# Purple acid phosphatase (LOC_Os12g44020) in Oryza sativa

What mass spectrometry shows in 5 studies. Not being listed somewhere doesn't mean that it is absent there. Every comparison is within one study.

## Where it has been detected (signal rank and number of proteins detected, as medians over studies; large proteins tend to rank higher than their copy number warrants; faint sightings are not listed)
cultured cells — #790 of 1900 (1 study)
leaf (Oryza sativa with Magnaporthe oryzae) — #970 of 2300 (1 study)
seedling — #1700 of 4200 (1 study)
leaf — #1500 of 2900 (3 studies, 950 to 1700)